# Proteins in the 3,000g heavy mitochondrial pellet of mouse GT1-7 hypothalamic GnRH neuron cells (rows 1–383 of 3448)

GT1-7 is an immortalized mouse cell line derived from hypothalamic gonadotropin-releasing hormone (GnRH) neurons and is widely used to study GnRH production. These cells were fractionated with a commercial mitochondria isolation kit, and this page covers the pellet from the first 3,000g spin, which collects the larger, heavy mitochondria. The cells are unmodified parental cells from a study of how the puberty-timing gene Mkrn3 affects the Gnrh1 precursor protein.

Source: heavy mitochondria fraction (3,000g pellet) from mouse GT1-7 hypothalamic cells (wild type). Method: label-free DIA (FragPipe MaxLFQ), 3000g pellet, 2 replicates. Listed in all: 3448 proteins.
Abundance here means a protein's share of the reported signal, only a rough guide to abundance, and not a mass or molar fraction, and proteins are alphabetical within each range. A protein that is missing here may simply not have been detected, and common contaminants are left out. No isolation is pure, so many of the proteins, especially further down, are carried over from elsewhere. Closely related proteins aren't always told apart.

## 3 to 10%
* Actg1 [P63260]

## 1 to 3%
* H2ac4 [C0HKE1]
* H2bc21 [Q64524]
* H3c2 [P84228]
* H4c1 [P62806]
* Vim [P20152]

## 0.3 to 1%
* Actb [P60710]
* Atp1a1 [Q8VDN2]
* Atp5f1a [Q03265]
* Atp5f1b [P56480]
* Atp5pd [Q9DCX2]
* Atp5po [Q9DB20]
* Cox5a [P12787]
* Gapdh [P16858]
* H1-2 [P15864]
* H1-4 [P43274]
* H1-5 [P43276]
* H2ax [P27661]
* H2bc18 [Q64525]
* Hspa5 [P20029]
* Hspa8 [P63017]
* Hspa9 [P38647]
* Mdh2 [P08249]
* Phb1 [P67778]
* Rps20 [P60867]
* Slc25a5 [P51881]
* Tuba1c [P68373]
* Tubb5 [P99024]
* Vdac1 [Q60932]
* Vdac2 [Q60930]

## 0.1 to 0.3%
* Acta2 [P62737]
* Actn4 [P57780]
* Ahcyl1 [Q80SW1]
* Aifm1 [Q9Z0X1]
* Ap2m1 [P84091]
* Atp2a2 [O55143]
* Atp5f1e [P56382]
* Atp5me [Q06185]
* Atp5mf [P56135]
* Atp5pb [Q9CQQ7]
* Canx [P35564]
* Ccdc47 [Q9D024]
* Chchd3 [Q9CRB9]
* Ckap4 [Q8BMK4]
* Cltc [Q68FD5]
* Colgalt1 [Q8K297]
* Coro1c [Q9WUM4]
* Cox4i1 [P19783]
* Cox5b [P19536]
* Cox6a1 [P43024]
* Cox6b1 [P56391]
* Cox6c [Q9CPQ1]
* Cox7b [P56393]
* Cryab [P23927]
* Cs [Q9CZU6]
* Ctps1 [P70698]
* Cyb5b [Q9CQX2]
* Cyb5r3 [Q9DCN2]
* Ddost [O54734]
* Eef1a1 [P10126]
* Eef2 [P58252]
* Eif3d [O70194]
* Eif4a1 [P60843]
* Emd [O08579]
* Erh [P84089]
* Fau [P62862]
* Fhl1 [P97447]
* Flna [Q8BTM8]
* Ganab [Q8BHN3]
* Glg1 [Q61543]
* Gnb2 [P62880]
* Got2 [P05202]
* Grn [P28798]
* H1-1 [P43275]
* H2-D1 [P01899]
* Hadha [Q8BMS1]
* Hccs [P53702]
* Hist2h2aa1 [Q6GSS7]
* Hnrnpa1 [P49312]
* Hnrnpa2b1 [O88569]
* Hsp90ab1 [P11499]
* Hsp90b1 [P08113]
* Hspd1 [P63038]
* Iap [P03975]
* Idh2 [P54071]
* Itgb1 [P09055]
* Lima1 [Q9ERG0]
* Lman1 [Q9D0F3]
* Lrrc59 [Q922Q8]
* Mif [P34884]
* Msn [P26041]
* Mtatp8 [P03930]
* Myh9 [Q8VDD5]
* Myl6 [Q60605]
* Ndufa8 [Q9DCJ5]
* P4hb [P09103]
* Pdia3 [P27773]
* Pdia6 [Q922R8]
* Pgrmc1 [O55022]
* Phb2 [O35129]
* Phgdh [Q61753]
* Pkm [P52480]
* Plod3 [Q9R0E1]
* Ppia [P17742]
* Prdx1 [P35700]
* Psap [Q61207]
* Rack1 [P68040]
* Ran [P62827]
* Rbm3 [O89086]
* Rpl10 [Q6ZWV3]
* Rpl11 [Q9CXW4]
* Rpl12 [P35979]
* Rpl13 [P47963]
* Rpl14 [Q9CR57]
* Rpl15 [Q9CZM2]
* Rpl17 [Q9CPR4]
* Rpl18 [P35980]
* Rpl18a [P62717]
* Rpl21 [O09167]
* Rpl23a [P62751]
* Rpl24 [Q8BP67]
* Rpl26 [P61255]
* Rpl27 [P61358]
* Rpl27a [P14115]
* Rpl28 [P41105]
* Rpl3 [P27659]
* Rpl31 [P62900]
* Rpl32 [P62911]
* Rpl34 [Q9D1R9]
* Rpl35a [O55142]
* Rpl36a [P83882]
* Rpl4 [Q9D8E6]
* Rpl5 [P47962]
* Rpl6 [P47911]
* Rpl7 [P14148]
* Rpl7a [P12970]
* Rpl8 [P62918]
* Rplp0 [P14869]
* Rplp1 [P47955]
* Rpn1 [Q91YQ5]
* Rpn2 [Q9DBG6]
* Rps10 [P63325]
* Rps11 [P62281]
* Rps14 [P62264]
* Rps16 [P14131]
* Rps17 [P63276]
* Rps18 [P62270]
* Rps19 [Q9CZX8]
* Rps2 [P25444]
* Rps23 [P62267]
* Rps25 [P62852]
* Rps29 [P62274]
* Rps4x [P62702]
* Rps5 [P97461]
* Rps6 [P62754]
* Rps7 [P62082]
* Rps8 [P62242]
* Rpsa [P14206]
* Rtn4 [Q99P72]
* Sh3gl1 [Q62419]
* Shmt2 [Q9CZN7]
* Slc25a24 [Q8BMD8]
* Slc25a3 [Q8VEM8]
* Slc25a4 [P48962]
* Slc3a2 [P10852]
* Stom [P54116]
* Tecr [Q9CY27]
* Timm50 [Q9D880]
* Tmed10 [Q9D1D4]
* Tpm3 [P21107]
* Tufm [Q8BFR5]
* Uba52 [P62984]
* Uqcrc1 [Q9CZ13]
* Uqcrc2 [Q9DB77]
* Uqcrh [P99028]
* Vapb [Q9QY76]
* Vat1 [Q62465]
* Vcl [Q64727]

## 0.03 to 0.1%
* Acaa1a [Q921H8]
* Aco2 [Q99KI0]
* Acot9 [Q9R0X4]
* Actc1 [P68033]
* Actn1 [Q7TPR4]
* Ak2 [Q9WTP6]
* Akap12 [Q9WTQ5]
* Aldoa [P05064]
* Anxa2 [P07356]
* Ap2a2 [P17427]
* Ap2b1 [Q9DBG3]
* Atp1b1 [P14094]
* Atp5f1c [Q91VR2]
* Atp5mg [Q9CPQ8]
* Atp5pf [P97450]
* Atp6v1b2 [P62814]
* B2m [P01887]
* Bcap31 [Q61335]
* Cadm1 [Q8R5M8]
* Calr [P14211]
* Caprin1 [Q60865]
* Capza1 [P47753]
* Capzb [P47757]
* Cd81 [P35762]
* Cfl1 [P18760]
* Cisd1 [Q91WS0]
* Coro1b [Q9WUM3]
* Cox7c [P17665]
* Ctnna1 [P26231]
* Ctnnb1 [Q02248]
* Ctnnd1 [P30999]
* Ctsd [P18242]
* Cxadr [P97792]
* Cyc1 [Q9D0M3]
* Cycs [P62897]
* Ddx3x [Q62167]
* Dld [O08749]
* Echs1 [Q8BH95]
* Eef1b [O70251]
* Eef1d [P57776]
* Eef1g [Q9D8N0]
* Eif3a [P23116]
* Emc8 [O70378]
* Epb41l2 [O70318]
* Epb41l3 [Q9WV92]
* Erp29 [P57759]
* Etfdh [Q921G7]
* Fam162a [Q9D6U8]
* Fh [P97807]
* Flnb [Q80X90]
* Flot1 [O08917]
* Galnt2 [Q6PB93]
* Glud1 [P26443]
* Gnai2 [P08752]
* Gnb1 [P62874]
* Gpd2 [Q64521]
* Gpnmb [Q99P91]
* Grpel1 [Q99LP6]
* H1-3 [P43277]
* H2az1 [P0C0S6]
* Hadh [Q61425]
* Hadhb [Q99JY0]
* Hexb [P20060]
* Hk1 [P17710]
* Hmgb1 [P63158]
* Hnrnpa3 [Q8BG05]
* Hnrnpd [Q60668]
* Hnrnpk [P61979]
* Hnrnpm [Q9D0E1]
* Hnrnpu [Q8VEK3]
* Hsd17b10 [O08756]
* Hsd17b12 [O70503]
* Hsd17b4 [P51660]
* Hsp90aa1 [P07901]
* Hspe1 [Q64433]
* Idh3a [Q9D6R2]
* Ifitm3 [Q9CQW9]
* Ikbip [Q9DBZ1]
* Immt [Q8CAQ8]
* Itga3 [Q62470]
* Itgav [P43406]
* Lamp2 [P17047]
* Ldha [P06151]
* Lgals1 [P16045]
* Lin7c [O88952]
* Lman2 [Q9DBH5]
* Lmna [P48678]
* Lonp1 [Q8CGK3]
* Lrpap1 [P55302]
* Manf [Q9CXI5]
* Mcm2 [P97310]
* Mcm3 [P25206]
* Mcm6 [P97311]
* Mcm7 [Q61881]
* Micos10 [Q7TNS2]
* Micos13 [Q8R404]
* Mlec [Q6ZQI3]
* Mlycd [Q99J39]
* Mtch2 [Q791V5]
* Mtco2 [P00405]
* Myl12b [Q3THE2]
* Myof [Q69ZN7]
* Naca [P70670]
* Ncl [P09405]
* Ndufa4 [Q62425]
* Ndufb1 [P0DN34]
* Ndufb10 [Q9DCS9]
* Ndufb5 [Q9CQH3]
* Ndufb6 [Q3UIU2]
* Ndufs2 [Q91WD5]
* Nnt [Q61941]
* Nob1 [Q8BW10]
* Nono [Q99K48]
* Npm1 [Q61937]
* Nptn [P97300]
* Oxct1 [Q9D0K2]
* P4ha1 [Q60715]
* Pabpc1 [P29341]
* Pdha1 [P35486]
* Pdhb [Q9D051]
* Pdia5 [Q921X9]
* Pgk1 [P09411]
* Ppib [P24369]
* Ppp1cb [P62141]
* Prdx4 [O08807]
* Prpf19 [Q99KP6]
* Psma1 [Q9R1P4]
* Ptgs1 [P22437]
* Ptprf [A2A8L5]
* Ptrh2 [Q8R2Y8]
* Pycr2 [Q922Q4]
* Rab11b [P46638]
* Rab18 [P35293]
* Rab5c [P35278]
* Rab7a [P51150]
* Rac1 [P63001]
* Rap1b [Q99JI6]
* Rexo2 [Q9D8S4]
* Romo1 [P60603]
* Rpl10a [P53026]
* Rpl13a [P19253]
* Rpl19 [P84099]
* Rpl22 [P67984]
* Rpl23 [P62830]
* Rpl29 [P47915]
* Rpl30 [P62889]
* Rpl35 [Q6ZWV7]
* Rpl36 [P47964]
* Rpl37a [P61514]
* Rpl39 [P62892]
* Rpl9 [P51410]
* Rps13 [P62301]
* Rps15a [P62245]
* Rps21 [Q9CQR2]
* Rps26 [P62855]
* Rps27 [Q6ZWU9]
* Rps27a [P62983]
* Rps3 [P62908]
* Rps3a [P97351]
* Rras2 [P62071]
* Rrbp1 [Q99PL5]
* S100a10 [P08207]
* Sacm1l [Q9EP69]
* Scp2 [P32020]
* Sdha [Q8K2B3]
* Sdhb [Q9CQA3]
* Sec22b [O08547]
* Sec62 [Q8BU14]
* Sfxn3 [Q91V61]
* Sgpl1 [Q8R0X7]
* Slc12a2 [P55012]
* Slc4a2 [P13808]
* Slc7a5 [Q9Z127]
* Snx3 [O70492]
* Sptbn1 [Q62261]
* Sqstm1 [Q64337]
* Srsf3 [P84104]
* Ssbp1 [Q9CYR0]
* Stoml2 [Q99JB2]
* Suclg1 [Q9WUM5]
* Tapbp [Q9R233]
* Tfrc [Q62351]
* Timm44 [O35857]
* Tkt [P40142]
* Tmem43 [Q9DBS1]
* Tomm20 [Q9DCC8]
* Tomm70 [Q9CZW5]
* Tpm1 [P58771]
* Tpm4 [Q6IRU2]
* Tpp1 [O89023]
* Trap1 [Q9CQN1]
* Tuba1b [P05213]
* Tubb4b [P68372]
* Uqcrb [Q9D855]
* Uqcrfs1 [Q9CR68]
* Uqcrq [Q9CQ69]
* Vapa [Q9WV55]
* Vcp [Q01853]
* Vdac3 [Q60931]
* Ybx1 [P62960]
* Ywhae [P62259]
* Ywhag [P61982]
* Ywhaq [P68254]
* Ywhaz [P63101]
* Zyx [Q62523]

Mitochondrial proteins rank high, including ATP synthase subunits, the ADP/ATP translocase, VDAC1 and VDAC2, cytochrome c oxidase subunits and malate dehydrogenase 2. Actin, vimentin and many core and linker histones rank just as high or higher, and ER chaperones such as BiP and calnexin also appear. This low-speed pellet is therefore a crude fraction that carries chromatin, cytoskeleton and ER along with mitochondria.